Protein content of dry Arabidopsis thaliana Col-0 seeds (1 to 240 of 1444)

Mature dry seeds of Arabidopsis thaliana (Col-0) were freeze-dried and extracted for total protein. Protein was then precipitated with chloroform/methanol and measured by label-free LC-MS. A dry seed is metabolically quiescent and holds its protein and oil reserves in storage vacuoles and oil bodies, along with protective proteins laid down late in embryo maturation.

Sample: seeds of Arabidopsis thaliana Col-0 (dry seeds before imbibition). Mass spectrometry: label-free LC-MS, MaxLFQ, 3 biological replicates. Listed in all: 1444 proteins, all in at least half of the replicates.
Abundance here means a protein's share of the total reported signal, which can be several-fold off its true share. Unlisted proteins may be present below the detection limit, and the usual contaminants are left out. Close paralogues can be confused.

* CRC – 12S seed storage protein CRC  24%
* CRA1 – 12S seed storage protein CRA1  18%
* CRB – 12S seed storage protein CRB  12%
* AT2S3 – 2S seed storage protein 3  6.9%
* CRD – 12S seed storage protein CRD  2.3%
* At2g28490 – Vicilin-like seed storage protein At2g28490  2.2%
* PAP85 – Vicilin-like seed storage protein At3g22640  1.9%
* SESA5 – 2S seed storage protein 5  1.3%
* ChlADR1 – NADPH-dependent aldehyde reductase 1, chloroplastic  1%
* MLP1 – At1g14950/F10B6_18  1%
* BGLU19 – Beta-glucosidase 19  0.99%
* LEA29 – Late embryogenesis abundant protein 29  0.76%
* AT2S4 – 2S seed storage protein 4  0.72%
* LEA25 – Late embryogenesis abundant domain-containing protein / LEA domain-containing protein  0.72%
* OBAP1A – Oil body-associated protein 1A  0.64%
* OBAP2A – Oil body-associated protein 2A  0.62%
* A2 – Elongation factor 1-alpha 2  0.55%
* At4g36700 – Vicilin-like seed storage protein At4g36700  0.43%
* EM1 – Em-like protein GEA1  0.41%
* JAL36 – Jacalin-related lectin 36  0.41%
* At3g17520 – Late embryogenesis abundant protein (LEA) family protein  0.39%
* NSP2 – Thiohydroximate-O-sulfate sulfur/sulfate-lyase (nitrile-forming) NSP2  0.39%
* GAPC1 – Glyceraldehyde-3-phosphate dehydrogenase GAPC1, cytosolic  0.39%
* At3g53040 – Late embryogenesis abundant protein At3g53040  0.37%
* AT5G66400 – Dehydrin Rab18  0.36%
* APA1 – Aspartic proteinase A1  0.35%
* HSP70-5 – Heat shock 70 kDa protein 5  0.35%
* At5g40420 – Oleosin 21.2 kDa  0.33%
* APA2 – Aspartic proteinase A2  0.33%
* CYP18-3 – Peptidyl-prolyl cis-trans isomerase CYP18-3  0.32%
* At5g01670 – At5g01670  0.31%
* MLP2 – Major latex homologue type2  0.31%
* HSD1 – 11-beta-hydroxysteroid dehydrogenase 1B  0.29%
* MLP3 – Major latex protein type3  0.29%
* ECP31 – Late embryogenesis abundant protein 32  0.26%
* LOS1 – Elongation factor 2  0.26%
* AT1G47540 – Defensin-like protein 192  0.25%
* FBA8 – Fructose-bisphosphate aldolase 8, cytosolic  0.25%
* LEA – Probable dehydrin LEA  0.23%
* AT4G24190 – Endoplasmin homolog  0.23%
* MSD2 – Superoxide dismutase [Mn] 2, mitochondrial  0.22%
* PDF1.1 – Defensin-like protein 13  0.22%
* At3g05260 – Glucose and ribitol dehydrogenase homolog 2  0.22%
* PDIL1-1 – Protein disulfide isomerase-like 1-1  0.21%
* EM6 – Em-like protein GEA6  0.2%
* PER1 – 1-Cys peroxiredoxin PER1  0.19%
* NUDT3 – Nudix hydrolase 3  0.18%
* LTP2 – Non-specific lipid-transfer protein 2  0.17%
* TPP2 – Tripeptidyl-peptidase 2  0.16%
* PARP3 – Protein ADP-ribosyltransferase PARP3  0.15%
* PED1 – 3-ketoacyl-CoA thiolase 2, peroxisomal  0.14%
* UGP1 – UTP--glucose-1-phosphate uridylyltransferase 1  0.14%
* AT3G30190 – Oleosin 20.3 kDa  0.14%
* CTIMC – Triosephosphate isomerase, cytosolic  0.14%
* HSP17.4A – 17.4 kDa class I heat shock protein  0.14%
* ENO2 – Bifunctional enolase 2/transcriptional activator  0.14%
* At4g25140 – Oleosin 18.5 kDa  0.13%
* RAB28 – Late embryogenesis abundant protein 31  0.13%
* ACT7 – Actin-7  0.13%
* SAHH1 – Adenosylhomocysteinase 1  0.13%
* PER12 – Peroxidase 12  0.13%
* AT2S1 – 2S seed storage protein 1  0.12%
* MLS – Malate synthase  0.11%
* MLP31 – MLP-like protein 31  0.11%
* XTH25 – Probable xyloglucan endotransglucosylase/hydrolase protein 25  0.11%
* At5g01300 – PEBP (Phosphatidylethanolamine-binding protein) family protein  0.11%
* rbcL – Ribulose bisphosphate carboxylase large chain  0.11%
* At3g01570 – Oleosin 5  0.1%
* CAT2 – Catalase-2  0.1%
* CLPB1 – Chaperone protein ClpB1  0.1%
* NADP-ME1 – NADP-dependent malic enzyme 1  0.1%
* GLX1 – Lactoylglutathione lyase GLX1  0.099%
* At2g34700 – Pollen Ole e 1 allergen and extensin family protein  0.099%
* HSP70-1 – Heat shock 70 kDa protein 1  0.096%
* At5g44310 – Late embryogenesis abundant protein (LEA) family protein  0.094%
* HSP90-2 – Heat shock protein 90-2  0.09%
* PGK3 – Phosphoglycerate kinase 3, cytosolic  0.089%
* RACK1A – Small ribosomal subunit protein RACK1z  0.088%
* DSI-1VOC – Dessication-induced 1VOC superfamily protein  0.086%
* CICDH – Cytosolic isocitrate dehydrogenase [NADP]  0.086%
* PRXIIB – Peroxiredoxin-2B  0.083%
* MS1 – 5-methyltetrahydropteroyltriglutamate--homocysteine methyltransferase 1  0.082%
* MDH1 – Malate dehydrogenase 1, cytoplasmic  0.079%
* AT5G52300 – Low-temperature-induced 65 kDa protein  0.079%
* At4g21020 – Late embryogenesis abundant protein (LEA) family protein  0.078%
* TRX3 – Thioredoxin H3  0.078%
* RBG8 – Glycine-rich RNA-binding protein 8  0.078%
* USP – Adenine nucleotide alpha hydrolases-like superfamily protein  0.077%
* MOD1 – Enoyl-[acyl-carrier-protein] reductase [NADH], chloroplastic  0.077%
* KAS1 – 3-oxoacyl-[acyl-carrier-protein] synthase I, chloroplastic  0.076%
* FDH1 – Formate dehydrogenase, chloroplastic/mitochondrial  0.076%
* AT1G30230 – Elongation factor 1-delta 1  0.075%
* ECP63 – Late embryogenesis abundant protein ECP63  0.074%
* At5g19510 – Elongation factor 1-beta 2  0.074%
* CAT3 – Catalase-3  0.074%
* TIL – Temperature-induced lipocalin-1  0.072%
* DHAR1 – Glutathione S-transferase DHAR1, mitochondrial  0.072%
* BAS1 – 2-Cys peroxiredoxin BAS1, chloroplastic  0.07%
* ATS3 – AT5G07190 protein  0.07%
* HSP70-4 – Heat shock 70 kDa protein 4  0.068%
* ADH1 – Alcohol dehydrogenase class-P  0.067%
* TSN1 – Ribonuclease TUDOR 1  0.066%
* ADK1 – Adenosine kinase 1  0.065%
* SBTI1.1 – Subtilisin-like protease SBT1.1  0.065%
* BIP1 – Heat shock 70 kDa protein BIP1  0.064%
* AT1G72370 – 40S ribosomal protein SA  0.064%
* At1g57720 – Probable elongation factor 1-gamma 2  0.064%
* At4g23680 – AT4g23680/F9D16_150  0.063%
* PRXIIE – Peroxiredoxin-2E, chloroplastic  0.063%
* EIF4A1 – Eukaryotic initiation factor 4A-1  0.062%
* IPT3 – Adenylate isopentenyltransferase 3, chloroplastic  0.062%
* NDK1 – Nucleoside diphosphate kinase 1  0.061%
* MOJ9.20 – Eukaryotic aspartyl protease family protein  0.06%
* RBCS-3B – Ribulose bisphosphate carboxylase small subunit 3B, chloroplastic  0.059%
* LPD2 – Dihydrolipoyl dehydrogenase 2, chloroplastic  0.058%
* HSP90-1 – Heat shock protein 90-1  0.058%
* FBA6 – Fructose-bisphosphate aldolase 6, cytosolic  0.058%
* At3g15260 – Probable protein phosphatase 2C 39  0.056%
* CDC48A – Cell division control protein 48 homolog A  0.056%
* PXG1 – Peroxygenase 1  0.055%
* RPL9B – Large ribosomal subunit protein uL6z/uL6y  0.054%
* CRL1 – NAD(P)-binding Rossmann-fold superfamily protein  0.054%
* PGK1 – Phosphoglycerate kinase 1, chloroplastic  0.053%
* TKL-1 – Transketolase-1, chloroplastic  0.052%
* RPS8A – Small ribosomal subunit protein eS8z  0.05%
* EBP1 – ERBB-3 BINDING PROTEIN 1  0.049%
* RPL14B – Large ribosomal subunit protein eL14y  0.048%
* PDIL2-1 – Protein disulfide-isomerase like 2-1  0.048%
* At5g08690 – ATP synthase subunit beta-2, mitochondrial  0.047%
* At2g18540 – Vicilin-like seed storage protein At2g18540  0.047%
* HSP70-10 – Heat shock 70 kDa protein 10, mitochondrial  0.046%
* HSP17.7 – 17.7 kDa class II heat shock protein  0.045%
* PRXIIF – Peroxiredoxin-2F, mitochondrial  0.045%
* bVPE – Vacuolar-processing enzyme beta-isozyme  0.045%
* RAN1 – GTP-binding nuclear protein Ran-1  0.044%
* At4g36195 – Prolyl carboxypeptidase like protein  0.044%
* RPS20A – Small ribosomal subunit protein uS10z/uS10x  0.043%
* CEQORH – Chloroplast envelope quinone oxidoreductase homolog  0.043%
* RPP0B – Large ribosomal subunit protein uL10y  0.042%
* P23-1 – Co-chaperone protein p23  0.042%
* RBG7 – Glycine-rich RNA-binding protein 7  0.042%
* CYS6 – Cysteine proteinase inhibitor 6  0.042%
* CLPC1 – Chaperone protein ClpC1, chloroplastic  0.042%
* RPL4A – Large ribosomal subunit protein uL4z  0.041%
* RPS14B – Small ribosomal subunit protein uS11y  0.041%
* FBA3 – Fructose-bisphosphate aldolase 3, chloroplastic  0.041%
* HSP70-6 – Heat shock 70 kDa protein 6, chloroplastic  0.041%
* GSTF2 – Glutathione S-transferase F2  0.041%
* AGD2 – Probable aldo-keto reductase 2  0.041%
* SHM4 – Serine hydroxymethyltransferase 4  0.039%
* AT1G63770 – Puromycin-sensitive aminopeptidase  0.039%
* CYP19-1 – Peptidyl-prolyl cis-trans isomerase CYP19-1  0.039%
* TCTP1 – Translationally-controlled tumor protein 1  0.039%
* AT3G25520 – 60S ribosomal protein L5-1  0.038%
* At1g53240 – Malate dehydrogenase 1, mitochondrial  0.038%
* RPL12B – Large ribosomal subunit protein uL11y  0.037%
* GRF3 – 14-3-3-like protein GF14 psi  0.037%
* XYLA – Xylose isomerase  0.037%
* At4g25580 – At4g25580/M7J2_50  0.037%
* LAP1 – Leucine aminopeptidase 1  0.037%
* GPX6 – Probable phospholipid hydroperoxide glutathione peroxidase 6, mitochondrial  0.036%
* SCPL19 – Serine carboxypeptidase-like 19  0.036%
* CYP18-4 – Peptidyl-prolyl cis-trans isomerase CYP18-4  0.035%
* At5g10160 – 3-hydroxyacyl-[acyl-carrier-protein] dehydratase  0.035%
* LEA7 – Late embryogenesis abundant protein 7  0.034%
* RPL7AA – Large ribosomal subunit protein eL8z  0.034%
* ATTI2 – Defensin-like protein 193  0.034%
* AT1G70730 – Probable phosphoglucomutase, cytoplasmic 2  0.034%
* RPL11A – Large ribosomal subunit protein uL5z  0.034%
* TGG1 – Myrosinase 1  0.034%
* AT4G12290 – Amine oxidase  0.033%
* AT3G49010 – 60S ribosomal protein L13  0.033%
* ACO3 – Aconitate hydratase 3, mitochondrial  0.033%
* AAE3 – Oxalate--CoA ligase  0.033%
* ICL – Isocitrate lyase  0.032%
* FLA1 – Fasciclin-like arabinogalactan protein 1  0.032%
* OASA1 – Cysteine synthase 1  0.032%
* RPS19A – Small ribosomal subunit protein eS19z  0.032%
* PDIL1-2 – Protein disulfide isomerase-like 1-2  0.031%
* AER – NADPH-dependent oxidoreductase 2-alkenal reductase  0.031%
* At3g47520 – Malate dehydrogenase, chloroplastic  0.031%
* RBCS-1A – Ribulose bisphosphate carboxylase small subunit 1A, chloroplastic  0.031%
* GRXC1 – Glutaredoxin-C1  0.03%
* GDH1 – Glutamate dehydrogenase 1  0.03%
* MJE4.15 – Glycine-rich protein family  0.03%
* GSTU19 – Glutathione S-transferase U19  0.03%
* GLB1 – Nitrogen regulatory protein P-II homolog  0.03%
* XERO1 – Dehydrin Xero 1  0.03%
* RPS4A – Small ribosomal subunit protein eS4z  0.029%
* At5g02240 – Uncharacterized protein At5g02240  0.029%
* RGP1 – UDP-arabinopyranose mutase 1  0.029%
* GLN1-5 – Glutamine synthetase cytosolic isozyme 1-5  0.029%
* RPS18A – Small ribosomal subunit protein uS13z/uS13y/uS13x  0.029%
* AGP31 – Non-classical arabinogalactan protein 31  0.028%
* YchF1 – Obg-like ATPase 1  0.028%
* At5g13980 – Probable alpha-mannosidase At5g13980  0.028%
* F26G5_50 – At3g44100  0.028%
* GSTU20 – Glutathione S-transferase U20  0.028%
* At1g24360 – 3-oxoacyl-[acyl-carrier-protein] reductase, chloroplastic  0.027%
* FBA2 – Fructose-bisphosphate aldolase 2, chloroplastic  0.027%
* ACO1 – Aconitate hydratase 1  0.027%
* AT2S2 – 2S seed storage protein 2  0.027%
* RPP2B – Large ribosomal subunit protein P2y  0.027%
* AT1G79920 – Heat shock 70 kDa protein 15  0.027%
* ADH2 – Alcohol dehydrogenase class-3  0.027%
* TSN2 – Ribonuclease TUDOR 2  0.026%
* RPS3AA – Small ribosomal subunit protein eS1z  0.026%
* CSP2 – Cold shock protein 2  0.026%
* RPS11A – Small ribosomal subunit protein uS17z  0.026%
* RPL8C – Large ribosomal subunit protein uL2x  0.026%
* ATPA – ATP synthase subunit alpha, mitochondrial  0.025%
* TUFA – Elongation factor Tu, chloroplastic  0.025%
* ARP1 – Large ribosomal subunit protein uL3z  0.025%
* AT3G04400 – 60S ribosomal protein L23  0.025%
* CSY3 – Citrate synthase 3, peroxisomal  0.025%
* XYL1 – Alpha-xylosidase 1  0.024%
* GAPB – Glyceraldehyde-3-phosphate dehydrogenase GAPB, chloroplastic  0.024%
* ASP2 – Aspartate aminotransferase, cytoplasmic isozyme 1  0.024%
* RPS6B – Small ribosomal subunit protein eS6y  0.024%
* At5g28840 – GDP-mannose 3,5-epimerase  0.024%
* PYD1 – Dihydropyrimidine dehydrogenase (NADP(+)), chloroplastic  0.024%
* AP22.17 – Late embryogenesis abundant (LEA) protein  0.023%
* RPS7C – Small ribosomal subunit protein eS7x  0.023%
* PAD1 – Proteasome subunit alpha type-7-A  0.023%
* SBT1.8 – Subtilisin-like protease SBT1.8  0.023%
* TRA2 – Aldolase-type TIM barrel family protein  0.023%
* GLN1-3 – Glutamine synthetase cytosolic isozyme 1-3  0.023%
* AT4G04460 – Aspartic proteinase A3  0.023%
* AT3G51880 – High mobility group B protein 1  0.023%
* RPS15AA – Small ribosomal subunit protein uS8z/uS8w  0.022%
* LEA46 – Late embryogenesis abundant protein 46  0.022%
* ACCT2 – Acetyl-CoA acetyltransferase 2  0.022%
* RPL27AC – Large ribosomal subunit protein uL15x  0.022%
* At5g39570 – Uncharacterized protein At5g39570  0.022%
* GAPA1 – Glyceraldehyde-3-phosphate dehydrogenase GAPA1, chloroplastic  0.021%
* ALDH7B4 – Aldehyde dehydrogenase family 7 member B4  0.021%
* PLAT2 – PLAT domain-containing protein 2  0.021%
* BTR1 – Protein BTR1  0.021%
* MFP2 – Peroxisomal fatty acid beta-oxidation multifunctional protein MFP2  0.021%
* PAB1 – Proteasome subunit alpha type-2-A  0.021%

The 12S cruciferins and 2S albumins top the list, followed by vicilin-like storage proteins, late embryogenesis abundant (LEA) and Em proteins, oleosins and oil body-associated proteins. This is the expected make-up of a seed packed with reserves and primed to survive desiccation. Plastid ribosomal proteins and chloroplast housekeeping factors sit far down the list. Values are each protein's share of the total measured signal, not absolute amounts.